Title: Rattus norvegicus Spmip4 – Sperm-associated microtubule inner protein 4

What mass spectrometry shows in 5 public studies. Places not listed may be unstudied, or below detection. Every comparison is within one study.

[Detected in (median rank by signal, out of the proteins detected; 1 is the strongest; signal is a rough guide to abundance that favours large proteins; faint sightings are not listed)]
  testis | no. 1200 of 3000 (4 studies, 870 to 3600)

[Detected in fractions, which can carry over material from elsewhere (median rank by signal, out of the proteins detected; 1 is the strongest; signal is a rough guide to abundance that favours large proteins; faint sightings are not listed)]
  spermatids, manchette | no. 68 of 1700 (1 study)

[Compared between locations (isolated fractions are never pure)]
  Rattus norvegicus; testis vs liver, both fresh frozen: quantified only in testis frozen (n=4)